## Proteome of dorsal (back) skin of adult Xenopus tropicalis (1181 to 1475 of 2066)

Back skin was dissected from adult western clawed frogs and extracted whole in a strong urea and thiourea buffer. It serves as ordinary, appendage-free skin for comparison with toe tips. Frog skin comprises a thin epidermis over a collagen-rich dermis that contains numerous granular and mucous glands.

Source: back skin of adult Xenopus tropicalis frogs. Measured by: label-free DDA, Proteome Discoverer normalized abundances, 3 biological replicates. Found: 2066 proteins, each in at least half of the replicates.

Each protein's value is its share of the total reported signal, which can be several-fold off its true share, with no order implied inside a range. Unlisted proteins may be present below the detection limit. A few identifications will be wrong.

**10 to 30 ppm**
- A0A6I8RUW0 – Multifunctional fusion protein
- A0A6I8RWW3 – ABC transporter domain-containing protein
- A0A6I8SA89 – UBC core domain-containing protein
- A0A803JKS4 – Myc box-dependent-interacting protein 1
- A0A803JZX9 – Protein NipSnap homolog 3A-like
- A0A803K1I2 – PCI domain-containing protein
- A0A803K2M3 – Cytochrome c domain-containing protein
- abracl – Costars family protein ABRACL
- acad9 – Acyl-CoA dehydrogenase family member 9
- acadsb – Acyl-CoA dehydrogenase short/branched chain
- aco1 – Cytoplasmic aconitate hydratase
- add1 – Adducin 1
- ag1 – Anterior gradient protein 1
- akr1c4 – Rho crystallin
- alyref – THO complex subunit 4
- ambp – Protein AMBP
- amy2b – Alpha-amylase
- api5 – Apoptosis inhibitor 5
- apoc1 – Apolipoprotein C-I
- arc3 – Amphibian RCA protein 3
- arf6 – ADP-ribosylation factor 6
- arfip1 – arfaptin-1 isoform X5
- atg3 – Ubiquitin-like-conjugating enzyme ATG3
- atp2b3 – Calcium-transporting ATPase
- atp5me – ATP synthase subunit e, mitochondrial
- atp6v0a1 – V-type proton ATPase subunit a
- atp6v1b1 – Vacuolar proton pump subunit B
- atp6v1e1 – ATPase, H+ transporting, lysosomal 31kDa, V1 subunit E1
- atp6v1h – V-type proton ATPase subunit H
- auh – AU RNA-binding protein/enoyl-CoA hydratase
- bckdha – 2-oxoisovalerate dehydrogenase subunit alpha
- bola2 – bolA family member 2
- brk1 – protein BRICK1
- bub3 – BUB3 budding uninhibited by benzimidazoles 3 homolog (Yeast)
- c3 – Complement C3
- cald1 – Caldesmon 1
- camk1 – Calcium/calmodulin-dependent protein kinase I
- casq1 – Calsequestrin
- cast – Calpastatin
- cav1 – Caveolin
- cd2ap – CD2-associated protein
- cdk5rap3 – CDK5 regulatory subunit associated protein 3
- cfl2 – Cofilin-2
- chmp3 – Charged multivesicular body protein 3
- cldn4 – Claudin
- cmas – N-acylneuraminate cytidylyltransferase
- cnp – 2',3'-cyclic-nucleotide 3'-phosphodiesterase
- cnpy1 – Canopy FGF-signaling regulator 1
- cntn1 – Contactin-1
- col5a3 – Collagen, type V, alpha 3
- cops4 – COP9 signalosome complex subunit 4
- coro7 – Coronin
- csnk2a1 – Casein kinase 2, alpha 1 polypeptide
- cstf2 – Cleavage stimulation factor, 3' pre-RNA, subunit 2
- ctnnd1 – Ctnnd1 protein
- cybc1 – Cytochrome b-245 chaperone 1 homolog
- czib – CXXC motif containing zinc binding protein
- dag1 – Dystroglycan 1
- ddc – Dopa decarboxylase
- ddx1 – ATP-dependent RNA helicase DDX1
- ddx19b – RNA helicase
- decr1 – 2,4-dienoyl-CoA reductase 1
- dgka – Diacylglycerol kinase
- dhrs11 – Dehydrogenase/reductase (SDR family) member 11
- dhx15 – RNA helicase
- dkc1 – Dyskeratosis congenita 1, dyskerin
- dnaja2 – DnaJ heat shock protein family (Hsp40) member A2
- dnajb2 – DnaJ heat shock protein family (Hsp40) member B2
- dnm1 – dynamin GTPase
- dnm2 – dynamin GTPase
- drg1 – developmentally-regulated GTP-binding protein 1 isoform X1
- dynlrb1 – Dynein light chain roadblock
- eef1a2 – Elongation factor 1-alpha
- eef2.2 – Eukaryotic Translation Elongation factor 2, gene 2
- efemp1 – EGF-containing fibulin extracellular matrix protein 1
- eftud2 – 116 kDa U5 small nuclear ribonucleoprotein component
- eif3j – Eukaryotic translation initiation factor 3 subunit J
- eif4a3.1 – RNA helicase
- eif4e – Eukaryotic translation initiation factor 4E
- eif5 – Eukaryotic translation initiation factor 5
- elob – Elongin B
- emilin1 – EMILIN-1
- endod1 – Endonuclease domain containing 1
- epb41 – Protein 4.1
- esrp1 – Epithelial splicing regulatory protein 1
- F7EJE8 – Unconventional myosin-XVIIIa
- fahd2a – Fumarylacetoacetate hydrolase domain containing 2A
- fam114a1 – protein NOXP20 isoform X2
- fubp3 – Far upstream element binding protein 3
- fuca1 – Alpha-L-fucosidase
- gale – UDP-glucose 4-epimerase
- galk2 – Galactokinase 2
- gcdh – Glutaryl-CoA dehydrogenase
- get3 – ATPase GET3
- gfus – GDP-L-fucose synthase
- glg1 – Golgi apparatus protein 1
- gls2 – glutaminase
- glyr1 – Cytokine-like nuclear factor N-PAC
- gmds – GDP-mannose 4,6-dehydratase
- gmps – GMP synthase (glutamine-hydrolyzing)
- gnai1 – Guanine nucleotide-binding protein (G protein), alpha-inhibiting activity polypeptide 1
- gnai3 – G protein subunit alpha i3
- gnb4 – Guanine nucleotide-binding protein (G protein), beta polypeptide 4
- gnpda2 – Glucosamine-6-phosphate isomerase
- gpd1 – Glycerol-3-phosphate dehydrogenase
- gphn – gephyrin isoform X14
- gpm6b – Glycoprotein M6B
- gspt1 – eukaryotic peptide chain release factor GTP-binding subunit ERF3A
- gsta4 – glutathione transferase
- gstp1 – Glutathione S-transferase
- h3-3a – Histone H3
- hadh – Hydroxyacyl-CoA dehydrogenase
- hcfc1 – host cell factor 1 isoform X1
- hebp2 – Novel protein
- hint2 – Histidine triad nucleotide binding protein 2
- hk1 – hexokinase
- hnrnpa1 – Helix-destabilizing protein
- hsd17b6 – Hydroxysteroid (17-beta) dehydrogenase 6 precursor
- huwe1 – HECT-type E3 ubiquitin transferase
- ilk – Integrin-linked protein kinase
- inmt – Inmt protein
- itga5 – Integrin subunit alpha 5
- ivd – Isovaleryl-CoA dehydrogenase, mitochondrial
- kera – Keratocan
- kif5b – Kinesin-like protein
- krt12.2 – keratin, type I cytoskeletal 12
- krt80 – Keratin 80
- lama5 – laminin subunit alpha-5 isoform X1
- letm1 – Mitochondrial proton/calcium exchanger protein
- lgalsl – Galectin-related protein
- lman2 – Lectin, mannose-binding 2
- lnpep – Aminopeptidase
- LOC100145015 – LOC100145015 protein
- LOC100485159 – Uncharacterized protein LOC100485159 isoform X2
- LOC100485711 – Proteasome subunit beta
- LOC100487580 – Ovostatin-like
- LOC100488770 – Uncharacterized protein LOC100488770
- LOC100489081 – Phospholipid scramblase
- LOC100489732 – Uncharacterized LOC100489732
- LOC100492724 – Nicotinamide N-methyltransferase
- LOC100493190 – phospholipase A2 inhibitor 25 kDa subunit isoform X2
- LOC100498068 – Thioredoxin
- LOC101732809 – Cytochrome b-c1 complex subunit 7
- LOC101733556 – ADP-ribosyl cyclase/cyclic ADP-ribose hydrolase 1
- LOC108644463 – Retinal rod rhodopsin-sensitive cGMP 3',5'-cyclic phosphodiesterase subunit delta
- LOC108646250 – complement C3
- LOC108648061 – SCO-spondin
- LOC116407999 – protein-glutamine gamma-glutamyltransferase E-like
- LOC116409724 – Uncharacterized protein LOC116409724
- LOC116410828 – whey acidic protein-like
- LOC116411092 – enolase-phosphatase E1-like
- LOC116412419 – Urokinase plasminogen activator surface receptor
- lrrc15 – Leucine-rich repeat-containing 15
- lsm3 – U6 snRNA-associated Sm-like protein LSm3
- lsm5 – U6 snRNA-associated Sm-like protein LSm5
- lsm7 – LSM7 homolog, U6 small nuclear RNA and mRNA degradation associated
- lxn – Retinoic acid receptor responder (tazarotene induced) 1
- lypla2 – palmitoyl-protein hydrolase
- map1b – Microtubule-associated protein 1B
- mcts1 – Malignant T-cell-amplified sequence 1
- me1 – Malic enzyme
- me2 – Malic enzyme
- memo1 – Protein MEMO1
- mgc147226 – RNA-binding motif protein X-linked
- mgc147631 – Acyl-CoA dehydrogenase (3J649)
- mgc79752 – Mgc79752 protein
- mgc88898 – MGC88898 protein isoform X1
- mhc1-uaa – MHC class I antigen
- mlec – Malectin
- mturn – Maturin
- myadm – Myeloid-associated differentiation marker homolog
- myg1 – MYG1 exonuclease
- myl6 – Myosin alkali light chain 6, smooth muscle form
- naxe – NAD(P)H-hydrate epimerase
- ndufa10 – NADH dehydrogenase [ubiquinone] 1 alpha subcomplex subunit 10, mitochondrial
- ndufa11 – NADH dehydrogenase [ubiquinone] 1 alpha subcomplex subunit 11
- ndufb9 – NADH dehydrogenase [ubiquinone] 1 beta subcomplex subunit 9
- nomo3 – NODAL modulator 3
- nop56 – NOP56 ribonucleoprotein
- nop58 – NOP58 ribonucleoprotein
- npl – N-acetylneuraminate lyase
- nt5c2 – Cytosolic purine 5'-nucleotidase
- nudt9 – Nudix hydrolase 9
- ostf1 – Osteoclast-stimulating factor 1
- oxct1 – Succinyl-CoA:3-ketoacid-coenzyme A transferase
- pafah1b3 – Platelet-activating factor acetylhydrolase 1b catalytic subunit 3
- parp3 – Poly [ADP-ribose] polymerase
- pdlim7 – PDZ and LIM domain 7
- pdxdc1 – Pyridoxal-dependent decarboxylase domain containing 1
- pea15 – Astrocytic phosphoprotein PEA-15
- pfkp – ATP-dependent 6-phosphofructokinase
- pgam2 – Phosphoglycerate mutase
- pgm2 – Phosphoglucomutase-2
- pir – Pirin
- pitpnb – Phosphatidylinositol transfer protein, beta
- plxnb2 – Plexin B2
- pmp2 – Fatty acid-binding protein, adipocyte
- pon2 – Paraoxonase
- ppid – Peptidylprolyl isomerase D (cyclophilin D)
- ppm1a – Protein phosphatase, Mg2+/Mn2+-dependent 1A
- ppm1g – Protein phosphatase, Mg2+/Mn2+-dependent 1G
- ppp2cb – Serine/threonine-protein phosphatase
- ppp2r2a – Serine/threonine-protein phosphatase 2A 55 kDa regulatory subunit B
- ppt1 – Palmitoyl-protein thioesterase 1
- prmt1 – type I protein arginine methyltransferase
- prrc1 – Protein PRRC1
- psmb5 – Proteasome subunit beta
- Psmd7 – Psmd7 protein
- psmd8 – 26S proteasome non-ATPase regulatory subunit 8
- ptma – Prothymosin alpha
- ptx3 – Pentraxin 3
- rab1a – RAB1A, member RAS oncogene family
- rab25 – RAB25, member RAS oncogene family
- rab5c – RAB5C, member RAS oncogene family
- rac2 – Novel protein similar to ras-related C3 botulinum toxin substrate 1 (Rho family, small GTP binding protein Rac1)
- rars1 – Arginine--tRNA ligase, cytoplasmic
- rbbp7 – Histone-binding protein RBBP7
- rbm39 – RNA-binding protein 39 isoform X2
- rbms1 – RNA binding motif, single stranded interacting protein 1
- rdh16 – Retinol dehydrogenase 16
- rdx – Radixin
- rhbg – Ammonium transporter Rh type B
- rnpep – Arginyl aminopeptidase (Aminopeptidase B)
- ro60 – 60 kDa SS-A/Ro ribonucleoprotein
- rpe – Ribulose-phosphate 3-epimerase
- rps6ka1 – non-specific serine/threonine protein kinase
- rtn3 – Reticulon-3
- s100a13 – S100 calcium binding protein A13
- scfd1 – Sec1 family domain-containing 1
- scp2 – Sterol carrier protein 2
- sdcbp – Syndecan binding protein (Syntenin)
- sec31a – protein transport protein Sec31A isoform X5
- sec61b – Protein transport protein Sec61 subunit beta
- selenof – selenoprotein F isoform 1 precursor
- sephs1 – selenide, water dikinase
- septin5 – Septin
- serpina3k – Serine (or cysteine) proteinase inhibitor, clade A, member 3K
- serpinb6 – Serpin family B member 6
- sf3b3 – Splicing factor 3b subunit 3
- sh3gl1 – SH3-domain GRB2-like 1
- sh3glb1 – Endophilin-B1
- skiv2 – Ski2 like RNA helicase
- skp1 – S-phase kinase-associated protein 1
- slc25a1 – Solute carrier family 25 (Mitochondrial carrier citrate transporter), member 1
- slc44a2 – Choline transporter-like protein
- smc3 – Structural maintenance of chromosomes protein
- sncg – Gamma-synuclein
- snrnp200 – U5 small nuclear ribonucleoprotein 200 kDa helicase
- snrpa – U1 small nuclear ribonucleoprotein A
- snrpd3 – Small nuclear ribonucleoprotein Sm D3
- snrpf – Sm protein F
- sntb2 – LOC100145613 protein
- snx1 – Sorting nexin-1
- snx2 – Sorting nexin-2
- snx3 – Sorting nexin-3
- srsf11 – Serine/arginine-rich splicing factor 11
- srsf7 – Serine/arginine-rich splicing factor 7
- ssb – Sjogren syndrome antigen B
- stoml2 – MGC69303 protein
- sugt1 – SGT1, suppressor of G2 allele of SKP1
- synm – Synemin
- synpo2 – synaptopodin-2
- tars1 – threonine--tRNA ligase
- TEgg069a24.1 – Ester hydrolase C11orf54 homolog
- thbs4 – Thrombospondin 4
- tjp2 – Tight junction protein 2
- tm2d3 – Thioredoxin-like 1
- tmpo – thymopoietin isoform X4
- tmx1 – Novel protein containing thioredoxin domain
- tmx4 – Novel protein containing thioredoxin domain
- tomm70 – Translocase of outer mitochondrial membrane 70
- tpm1 – tropomyosin alpha-1 chain isoform X5
- tpst2 – Protein-tyrosine sulfotransferase
- trappc3 – Trafficking protein particle complex subunit
- trim28 – Tripartite motif-containing 28
- ttll12 – Tubulin tyrosine ligase-like 12
- ttr – Transthyretin
- tymp – Thymidine phosphorylase
- tyrp1 – 5,6-dihydroxyindole-2-carboxylic acid oxidase isoform X1
- u2af1 – U2 small nuclear RNA auxiliary factor 1
- uba2 – SUMO-activating enzyme subunit 2
- ube2l3 – Ubiquitin conjugating enzyme E2 L3
- ubr4 – E3 ubiquitin-protein ligase UBR4 isoform X6
- ugp2 – UTP--glucose-1-phosphate uridylyltransferase
- usp10 – Ubiquitin carboxyl-terminal hydrolase
- usp14 – Ubiquitin carboxyl-terminal hydrolase
- utrn – Utrophin
- vasp – Vasodilator-stimulated phosphoprotein
- vtn – Vitronectin
- XB22169562 – Uncharacterized CMD superfamily member
- XB5889096 – Myosin-binding protein C, fast-type-like
- XENTR_v900276441mg – ZnF_CDGSH domain-containing protein
- XENTR_v900283712mg – VWFD domain-containing protein
- XENTR_v90030318mg – NNMT/PNMT/TEMT family protein
- xpo1 – Exportin 1